**5-OxoETE**

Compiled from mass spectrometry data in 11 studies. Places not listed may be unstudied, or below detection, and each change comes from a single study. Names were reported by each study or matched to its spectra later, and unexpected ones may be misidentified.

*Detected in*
- blood plasma (Homo sapiens) | 4 studies
- blood serum (Mus musculus) | 3 studies
- liver (Homo sapiens) | 1 study
- heart (Mus musculus) | 1 study
- liver (Mus musculus) | 1 study
- blood plasma (Mus musculus) | 1 study
- blood plasma (Rattus norvegicus) | 1 study

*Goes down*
- EPA-FFA vs control diet, in blood plasma of male F344 Pirc rats: 2.1x (n=7)
- high-dose TP-252 vs control diet, in blood plasma of male F344 Pirc rats: 3.1x (n=7)
- high-dose TP-252 plus naproxen vs control diet, in blood plasma of male F344 Pirc rats: 3.3x (n=7)